## Ciliary rootlet coiled-coil, rootletin (CROCC) in Sus scrofa

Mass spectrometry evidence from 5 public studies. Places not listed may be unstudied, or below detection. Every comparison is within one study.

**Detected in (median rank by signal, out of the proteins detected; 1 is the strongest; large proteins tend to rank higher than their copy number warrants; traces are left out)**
  endometrium; no. 400 of 5100 (1 study)
  caudate nucleus; no. 1200 of 5100 (1 study)
  lung; no. 3000 of 6100 (1 study)
  pancreas; no. 3400 of 6900 (1 study)
  pancreatic ductal organoids; no. 4700 of 8300 (1 study)